== Rattus norvegicus Tomm70 (Mitochondrial import receptor subunit TOM70) [Q75Q39] ==

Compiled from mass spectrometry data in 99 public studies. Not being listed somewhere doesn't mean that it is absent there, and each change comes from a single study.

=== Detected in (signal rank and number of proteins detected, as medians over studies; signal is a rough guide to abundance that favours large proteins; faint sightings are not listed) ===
- lateral septum [#120 of 3800 (1 study)]
- medial prefrontal cortex [#150 of 4500 (1 study)]
- nucleus accumbens [#190 of 5900 (2 studies, 140 to 250)]
- spermatocytes [#210 of 4300 (1 study)]
- medial amygdala [#270 of 4500 (1 study)]
- neurointermediate lobe of pituitary [#350 of 7400 (2 studies, 190 to 510)]
- spermatids [#290 of 4200 (1 study)]
- frontal cortex [#350 of 5800 (2 studies, 200 to 490)]
- INS-1 832/13 cells [#270 of 3200 (1 study)]
- hippocampus [#330 of 4200 (10 studies, middle half 200 to 440)]
- neocortex [#290 of 3300 (1 study)]
- brain [#390 of 3200 (9 studies, middle half 360 to 460)]
- oligodendrocyte precursor cells [#410 of 3400 (1 study)]
- INS-1 cells [#520 of 5000 (1 study)]
- cerebellum molecular layer [#530 of 5100 (1 study)]
- cardiomyocytes [#450 of 3500 (4 studies, 420 to 1500)]
- cerebellar white matter [#540 of 4900 (1 study)]
- Sertoli cells [#560 of 4400 (1 study)]
- INS-1E cells [#740 of 6300 (2 studies, 380 to 1100)]
- spinal dorsal horn [#400 of 1700 (1 study)]
- heart left ventricle [#570 of 3300 (4 studies, 230 to 970)]
- cortical neurons [#580 of 3300 (2 studies, 380 to 780)]
- PC12 cells [#620 of 3700 (2 studies, 160 to 1100)]
- cerebral cortex [#680 of 3900 (1 study)]
- heart primordium [#940 of 7200 (1 study)]
- left ventricle [#830 of 5400 (1 study)]
- primitive heart tube [#960 of 7100 (1 study)]
- spinal cord [#900 of 5500 (4 studies, 520 to 1200)]
- kidney tubules [#940 of 5900 (1 study)]
- cardiomyocyte-neuron co-culture [#620 of 2500 (1 study)]
- right atrium [#970 of 5700 (1 study)]
- cultured neuronal cells [#1000 of 6300 (1 study)]
- heart ventricle [#620 of 2100 (1 study)]
- left atrium [#1000 of 5600 (1 study)]
- right ventricle [#990 of 5300 (1 study)]
- blood [#500 of 1400 (1 study)]
- testis [#840 of 3000 (4 studies, 740 to 1100)]
- RCS cells [#910 of 3400 (1 study)]
- heart [#870 of 3100 (12 studies, middle half 640 to 1100)]
- atrial cardiomyocytes [#1100 of 4400 (1 study)]
- liver [#910 of 3000 (14 studies, middle half 840 to 1000)]
- glomerulus [#1500 of 6200 (1 study)]
- bone marrow mesenchymal stromal cells [#1600 of 7300 (1 study)]
- kidney [#1200 of 4000 (6 studies, 900 to 2100)]
- NR8383 cells [#1500 of 6000 (1 study)]
- ovary [#970 of 2400 (1 study)]
- thymus [#1200 of 3800 (1 study)]
- trigeminal ganglion [#1400 of 4800 (1 study)]
- primary hepatocytes [#960 of 2200 (1 study)]
- prostate [#1300 of 3900 (1 study)]
- spleen [#1200 of 2600 (1 study)]
- lung [#1700 of 5100 (3 studies, 1500 to 2600)]
- muscle [#1000 of 1400 (1 study)]
- astrocytes [#1700 of 3700 (1 study)]
- skeletal muscle [#1500 of 2600 (2 studies, 940 to 2000)]
- submandibular gland [#2000 of 4700 (1 study)]
- cardiac fibroblasts [#1800 of 2800 (1 study)]

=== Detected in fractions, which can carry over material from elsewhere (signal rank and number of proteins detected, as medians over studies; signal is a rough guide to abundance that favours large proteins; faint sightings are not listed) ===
- frontal cortex, synaptosomes [#120 of 6700 (1 study)]
- prefrontal cortex, synaptosomes [#110 of 1800 (1 study)]
- L6 myoblasts, membranes [#230 of 6200 (1 study)]
- hippocampus, synaptosomes [#150 of 2100 (1 study)]
- cultured neurons, membranes [#200 of 2300 (1 study)]
- striatum, membranes [#200 of 2400 (1 study)]
- right ventricle, mitochondria [#220 of 2500 (1 study)]
- hippocampus, synaptoneurosomes [#280 of 3800 (1 study)]
- INS-1E cells, membranes [#570 of 9300 (1 study)]
- INS-1E cells, nucleus [#910 of 9300 (1 study)]
- liver, microsomes [#1400 of 5400 (1 study)]

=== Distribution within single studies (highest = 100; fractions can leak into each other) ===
- brain 100, testis 33, liver 31, heart 29, down to lung 7
- testis 100, kidney 69, skeletal muscle 40, lung 30
- brain 100, testis 49, liver 42, kidney 38
- fractions of INS-1E cells: membranes 100, nucleus 77, whole 42, cytoplasm 4

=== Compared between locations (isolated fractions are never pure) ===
- synaptic vesicle fraction vs synaptosome fraction, in Rattus norvegicus brain: 44-fold lower (n=3)
- brain vs liver, in Rattus norvegicus: 2.1-fold higher (n=3)
- cardiac fibroblasts vs cardiomyocytes, in Rattus norvegicus: 1.6-fold lower (n=3)
- cytoplasm vs total lysate, in Rattus norvegicus INS-1E cells: 15-fold lower (n=3)
- membrane fraction vs total lysate, in Rattus norvegicus INS-1E cells: 1.8-fold higher (n=3)
- nucleus vs total lysate, in Rattus norvegicus INS-1E cells: 1.7-fold higher (n=3)
- kidney vs lung, in Rattus norvegicus: 3.9-fold higher (n=8, technical repeats)
- tubules vs glomeruli, after ex vivo perifusion, in Rattus norvegicus: 2.1-fold higher (n=3)
- liver vs brain, in Rattus norvegicus: 3.3-fold lower (n=8, technical repeats)
- lung vs kidney, in Rattus norvegicus: 2.5-fold lower (n=4)
- skeletal muscle vs liver, both fresh frozen, in Rattus norvegicus: 1.7-fold lower (n=4)
- leg muscle vs kidney, in Rattus norvegicus: 1.6-fold lower (n=4)